Proximity partners of the p53 isoform Δ133p53α in human U2OS cells (TurboID labelling) [1-188 of 377]

Δ133p53α begins at residue 133 of p53, so it lacks both transactivation domains, the proline-rich region and the first part of the DNA-binding domain. It keeps the normal α C-terminus with the oligomerization domain. A TurboID–Δ133p53α fusion was induced with tetracycline for 24 h in U2OS cells, and biotinylated proteins were enriched on streptavidin and compared with a TurboID-only control.

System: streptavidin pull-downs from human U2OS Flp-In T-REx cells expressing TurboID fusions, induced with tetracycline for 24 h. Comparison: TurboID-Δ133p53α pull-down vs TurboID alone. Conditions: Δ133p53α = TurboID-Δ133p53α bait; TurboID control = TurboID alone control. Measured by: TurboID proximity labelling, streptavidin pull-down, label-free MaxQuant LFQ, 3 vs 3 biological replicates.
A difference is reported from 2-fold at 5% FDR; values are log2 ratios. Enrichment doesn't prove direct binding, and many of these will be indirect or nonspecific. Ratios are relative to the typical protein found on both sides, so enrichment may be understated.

Of 2378 proteins tested, 377 were enriched.

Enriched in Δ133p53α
Heat shock 70 kDa protein 1A (HSPA1A/HSPA1B)  +4.3, 3/3 agree
Transcription elongation factor SPT6 (SUPT6H)  +4.0, 3/3 agree
Protein SGT1 homolog (SUGT1)  +3.9, 3/3 agree
Calcyclin-binding protein (CACYBP)  +3.7, 3/3 agree
General transcription factor 3C polypeptide 4 (GTF3C4)  +3.6, 3/3 agree
E3 ubiquitin-protein ligase BRE1B (RNF40)  +3.3, 3/3 agree
Mini-chromosome maintenance complex-binding protein (MCMBP)  +3.2, 3/3 agree
Replication protein A 70 kDa DNA-binding subunit (RPA1)  +3.2, 3/3 agree
Zinc finger CCCH domain-containing protein 13 (ZC3H13)  +3.2, 3/3 agree
Histone deacetylase complex subunit SAP130 (SAP130)  +3.1, 3/3 agree
Protein HEXIM1 (HEXIM1)  +3.0, 3/3 agree
RNA-binding protein 6 (RBM6)  +3.0, 3/3 agree
Parafibromin (CDC73)  +3.0, 3/3 agree
Fanconi anemia group I protein (FANCI)  +2.8, 3/3 agree
17S U2 SnRNP complex component HTATSF1 (HTATSF1)  +2.8, 3/3 agree
Stress-induced-phosphoprotein 1 (STIP1)  +2.7, 3/3 agree
Nucleolin (NCL)  +2.7, 3/3 agree
Protein virilizer homolog (VIRMA)  +2.6, 3/3 agree
ATP-dependent RNA helicase DDX42 (DDX42)  +2.6, 3/3 agree
Cohesin subunit SA-1 (STAG1)  +2.6, 3/3 agree
Zinc finger MYM-type protein 2 (ZMYM2)  +2.5, 3/3 agree
Zinc finger protein 131 (ZNF131)  +2.4, 3/3 agree
Actin-related protein 8 (ACTR8)  +2.4, 3/3 agree
Nuclear migration protein nudC (NUDC)  +2.4, 3/3 agree
CDK-activating kinase assembly factor MAT1 (MNAT1)  +2.4, 3/3 agree
tRNA (adenine(58)-N(1))-methyltransferase non-catalytic subunit TRM6 (TRMT6)  +2.4, 3/3 agree
RNA-binding protein 4 (RBM4)  +2.4, 3/3 agree
Integrin-linked kinase-associated serine/threonine phosphatase 2C (ILKAP)  +2.4, 3/3 agree
Zinc finger CCCH domain-containing protein 11A (ZC3H11A)  +2.4, 3/3 agree
E3 ubiquitin-protein ligase BRE1A (RNF20)  +2.4, 3/3 agree
Interferon regulatory factor 2-binding protein 2 (IRF2BP2)  +2.4, 3/3 agree
Replication protein A 32 kDa subunit (RPA2)  +2.3, 3/3 agree
G-patch domain and KOW motifs-containing protein (GPKOW)  +2.2, 3/3 agree
Helicase-like transcription factor (HLTF)  +2.2, 3/3 agree
Protein phosphatase 1G (PPM1G)  +2.2, 3/3 agree
Heterogeneous nuclear ribonucleoprotein F (HNRNPF)  +2.2, 3/3 agree
Kanadaptin (SLC4A1AP)  +2.2, 3/3 agree
WW domain-binding protein 11 (WBP11)  +2.2, 3/3 agree
Kinesin-like protein KIF2C (KIF2C)  +2.2, 3/3 agree
RNA-binding protein FUS (FUS)  +2.1, 3/3 agree
Cleavage stimulation factor subunit 1 (CSTF1)  +2.1, 3/3 agree
Exosome complex exonuclease RRP44 (DIS3)  +2.1, 3/3 agree
Protein FAM50A (FAM50A/FAM50B)  +2.1, 3/3 agree
DNA polymerase alpha catalytic subunit (POLA1)  +2.1, 3/3 agree
ATP-dependent DNA helicase Q1 (RECQL)  +2.0, 3/3 agree
Zinc finger CCCH domain-containing protein 4 (ZC3H4)  +2.0, 3/3 agree
Spliceosome-associated protein CWC27 homolog (CWC27)  +2.0, 3/3 agree
Spermatid perinuclear RNA-binding protein (STRBP)  +2.0, 3/3 agree
mRNA cap guanine-N(7) methyltransferase (RNMT)  +2.0, 3/3 agree
General transcription factor IIF subunit 2 (GTF2F2)  +2.0, 3/3 agree
Cell division cycle and apoptosis regulator protein 1 (CCAR1)  +2.0, 3/3 agree
Lysine-specific demethylase RSBN1L (RSBN1L)  +2.0, 3/3 agree
AF4/FMR2 family member 4 (AFF4)  +2.0, 3/3 agree
Replication protein A 14 kDa subunit (RPA3)  +2.0, 3/3 agree
Negative elongation factor A (NELFA)  +2.0, 3/3 agree
General transcription factor IIE subunit 1 (GTF2E1)  +1.9, 3/3 agree
Nuclear cap-binding protein subunit 1 (NCBP1)  +1.9, 3/3 agree
Nucleoprotein TPR (TPR)  +1.9, 3/3 agree
RNA-binding protein 7 (RBM7)  +1.9, 3/3 agree
Alpha-crystallin B chain (CRYAB)  +1.9, 3/3 agree
Heterogeneous nuclear ribonucleoprotein A1 (HNRNPA1/HNRNPA1L2/HNRNPA1L3)  +1.9, 3/3 agree
Cleavage stimulation factor subunit 3 (CSTF3)  +1.9, 3/3 agree
Heat shock cognate 71 kDa protein (HSPA8)  +1.9, 3/3 agree
SURP and G-patch domain-containing protein 1 (SUGP1)  +1.9, 3/3 agree
Nibrin (NBN)  +1.8, 3/3 agree
Sororin (CDCA5)  +1.8, 3/3 agree
ESF1 homolog (ESF1)  +1.8, 3/3 agree
Hsp70-binding protein 1 (HSPBP1)  +1.8, 3/3 agree
Heat shock 70 kDa protein 4 (HSPA4)  +1.8, 3/3 agree
Protein SCAF11 (SCAF11)  +1.8, 3/3 agree
Bifunctional 3'-phosphoadenosine 5'-phosphosulfate synthase 1 (PAPSS1)  +1.8, 3/3 agree
Transcription intermediary factor 1-beta (TRIM28)  +1.8, 3/3 agree
Heterogeneous nuclear ribonucleoprotein A3 (HNRNPA3)  +1.8, 3/3 agree
Zinc finger CCHC domain-containing protein 8 (ZCCHC8)  +1.8, 3/3 agree
Chromobox protein homolog 8 (CBX8)  +1.8, 3/3 agree
Heterogeneous nuclear ribonucleoproteins A2/B1 (HNRNPA2B1)  +1.8, 3/3 agree
WD repeat and HMG-box DNA-binding protein 1 (WDHD1)  +1.7, 3/3 agree
Zinc finger protein 462 (ZNF462)  +1.7, 3/3 agree
Ubiquitin carboxyl-terminal hydrolase 7 (USP7)  +1.7, 3/3 agree
Bromodomain-containing protein 4 (BRD4)  +1.7, 3/3 agree
Nitric oxide synthase-interacting protein (NOSIP)  +1.7, 3/3 agree
Protein Red (IK)  +1.7, 3/3 agree
Splicing factor, suppressor of white-apricot homolog (SFSWAP)  +1.7, 3/3 agree
Nuclear autoantigenic sperm protein (NASP)  +1.7, 3/3 agree
Negative elongation factor E (NELFE)  +1.7, 3/3 agree
THO complex subunit 7 (THOC7)  +1.7, 3/3 agree
TATA-binding protein-associated factor 172 (BTAF1)  +1.7, 3/3 agree
Serine/arginine-rich splicing factor 9 (SRSF9)  +1.7, 3/3 agree
Mitotic deacetylase-associated SANT domain protein (MIDEAS)  +1.6, 3/3 agree
General transcription factor 3C polypeptide 1 (GTF3C1)  +1.6, 3/3 agree
Origin recognition complex subunit 2 (ORC2)  +1.6, 3/3 agree
Zinc finger protein Rlf (RLF)  +1.6, 3/3 agree
Protein mago nashi homolog (MAGOH/MAGOHB)  +1.6, 3/3 agree
Helicase SRCAP (SRCAP)  +1.6, 3/3 agree
CDKN2A-interacting protein (CDKN2AIP)  +1.6, 3/3 agree
Cyclin-dependent kinase 2 (CDK2)  +1.6, 3/3 agree
CASP8-associated protein 2 (CASP8AP2)  +1.6, 3/3 agree
Spliceosome associated factor 3, U4/U6 recycling protein (SART3)  +1.6, 3/3 agree
RNA-binding protein 27 (RBM27)  +1.6, 3/3 agree
Pre-rRNA-processing protein TSR1 homolog (TSR1)  +1.6, 3/3 agree
Cyclin-K (CCNK)  +1.6, 3/3 agree
Chromatin assembly factor 1 subunit A (CHAF1A)  +1.6, 3/3 agree

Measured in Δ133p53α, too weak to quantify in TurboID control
Cellular tumor antigen p53 (TP53)  3/3 replicates
Heat shock 70 kDa protein 6 (HSPA6)  3/3 replicates
RNA-binding protein 5 (RBM5)  3/3 replicates
DnaJ homolog subfamily B member 1 (DNAJB1)  3/3 replicates
AH receptor-interacting protein (AIP)  3/3 replicates
Small acidic protein (SMAP)  3/3 replicates
Transcription factor JunD (JUND)  3/3 replicates
NudC domain-containing protein 2 (NUDCD2)  3/3 replicates
High mobility group protein B1 (HMGB1/HMGB1P1)  3/3 replicates
BUB3-interacting and GLEBS motif-containing protein ZNF207 (ZNF207)  3/3 replicates
Polyadenylate-binding protein 2 (PABPN1)  3/3 replicates
Retinoblastoma-associated protein (RB1)  3/3 replicates
DnaJ homolog subfamily C member 17 (DNAJC17)  3/3 replicates
Anamorsin (CIAPIN1)  3/3 replicates
Replication termination factor 2 (RTF2)  3/3 replicates
Translocating chain-associated membrane protein 1 (TRAM1)  3/3 replicates
Protein YIPF5 (YIPF5)  3/3 replicates
Uncharacterized protein KIAA1143 (KIAA1143)  3/3 replicates
Cyclic AMP-dependent transcription factor ATF-2 (ATF2)  3/3 replicates
Nuclear factor 1 C-type (NFIC)  3/3 replicates
Hepatoma-derived growth factor (HDGF)  3/3 replicates
Sorting nexin-3 (SNX3)  3/3 replicates
NudC domain-containing protein 3 (NUDCD3)  3/3 replicates
Prostaglandin E synthase 3 (PTGES3)  3/3 replicates
Craniofacial development protein 1 (CFDP1)  3/3 replicates
Tetratricopeptide repeat protein 4 (TTC4)  3/3 replicates
Splicing regulator SDE2 (SDE2)  3/3 replicates
Calponin-2 (CNN2)  3/3 replicates
Zinc finger Ran-binding domain-containing protein 2 (ZRANB2)  3/3 replicates
Activating transcription factor 7-interacting protein 1 (ATF7IP)  3/3 replicates
Pre-mRNA-splicing factor 18 (PRPF18)  3/3 replicates
DNA-directed RNA polymerase II subunit RPB9 (POLR2I)  3/3 replicates
Cyclin-T2 (CCNT2)  3/3 replicates
Lethal(3)malignant brain tumor-like protein 3 (L3MBTL3)  3/3 replicates
RNA polymerase-associated protein RTF1 homolog (RTF1)  3/3 replicates
Alpha-endosulfine (ENSA)  3/3 replicates
E3 ubiquitin-protein ligase CHIP (STUB1)  3/3 replicates
Mitochondrial thiamine pyrophosphate carrier (SLC25A19)  3/3 replicates
Apoptosis inhibitor 5 (API5)  3/3 replicates
AT-rich interactive domain-containing protein 4B (ARID4B)  3/3 replicates
Kinetochore-associated protein DSN1 homolog (DSN1)  3/3 replicates
Peptidyl-prolyl cis-trans isomerase-like 4 (PPIL4)  3/3 replicates
High mobility group protein B2 (HMGB2)  3/3 replicates
Peptidyl-prolyl cis-trans isomerase D (PPID)  3/3 replicates
Serine/threonine-protein phosphatase 4 regulatory subunit 2 (PPP4R2)  3/3 replicates
Serine/threonine-protein phosphatase PP1-beta catalytic subunit (PPP1CB)  3/3 replicates
Hepatoma-derived growth factor-related protein 2 (HDGFL2)  3/3 replicates
Histone chaperone ASF1B (ASF1B)  3/3 replicates
ELAV-like protein 1 (ELAVL1)  3/3 replicates
Histone-lysine N-methyltransferase NSD3 (NSD3)  3/3 replicates
Phosphorylated adapter RNA export protein (PHAX)  3/3 replicates
Male-specific lethal 1 homolog (MSL1)  3/3 replicates
Transcription initiation factor IIE subunit beta (GTF2E2)  3/3 replicates
Protein SET (SET)  3/3 replicates
Abasic site processing protein HMCES (HMCES)  3/3 replicates
Polycomb complex protein BMI-1 (BMI1)  3/3 replicates
Stromal membrane-associated protein 1 (SMAP1)  3/3 replicates
MYND-type zinc finger-containing chromatin reader ZMYND8 (ZMYND8)  3/3 replicates
Vacuolar protein sorting-associated protein 72 homolog (VPS72)  3/3 replicates
E3 SUMO-protein ligase CBX4 (CBX4)  3/3 replicates
CWF19-like protein 1 (CWF19L1)  3/3 replicates
PRKR-interacting protein 1 (PRKRIP1)  3/3 replicates
Splicing factor YJU2 (YJU2)  3/3 replicates
Luc7-like protein 3 (LUC7L3)  3/3 replicates
Serine/threonine-protein phosphatase 4 regulatory subunit 3B (PPP4R3B)  3/3 replicates
Protein ENL (MLLT1)  3/3 replicates
Polymerase delta-interacting protein 3 (POLDIP3)  3/3 replicates
DnaJ homolog subfamily C member 8 (DNAJC8)  3/3 replicates
Diacylglycerol O-acyltransferase 1 (DGAT1)  3/3 replicates
Zinc finger protein 639 (ZNF639)  3/3 replicates
Barrier-to-autointegration factor (BANF1)  3/3 replicates
Sex comb on midleg-like protein 2 (SCML2)  3/3 replicates
Lymphokine-activated killer T-cell-originated protein kinase (PBK)  3/3 replicates
Selenide, water dikinase 1 (SEPHS1)  3/3 replicates
RNA guanine-N7 methyltransferase activating subunit (RAMAC/RAMACL)  3/3 replicates
Forkhead box protein P4 (FOXP4)  3/3 replicates
Serrate RNA effector molecule homolog (SRRT)  3/3 replicates
Heat shock factor protein 1 (HSF1)  3/3 replicates
Nuclear factor 1 B-type (NFIB)  3/3 replicates
Nuclear receptor-binding factor 2 (NRBF2)  3/3 replicates
Protein phosphatase methylesterase 1 (PPME1)  3/3 replicates
Zinc finger protein 574 (ZNF574)  3/3 replicates
BTB/POZ domain-containing adapter for CUL3-mediated RhoA degradation protein 2 (TNFAIP1)  3/3 replicates
Ubinuclein-2 (UBN2)  3/3 replicates
DNA endonuclease RBBP8 (RBBP8)  3/3 replicates
Nuclear factor 1 X-type (NFIX)  3/3 replicates

Heat-shock and co-chaperone machinery stands out. HSPA1A/HSPA1B, SUGT1, CACYBP, STIP1, NUDC and DNAJA1 are strongly enriched, and HSPA6, DNAJB1, AIP and NUDCD2 were detected only with the bait. This fits a truncated DNA-binding domain that is recognised by the Hsp70/Hsp90 systems. Endogenous wild-type p53 in U2OS cells also contributes to the TP53 signal.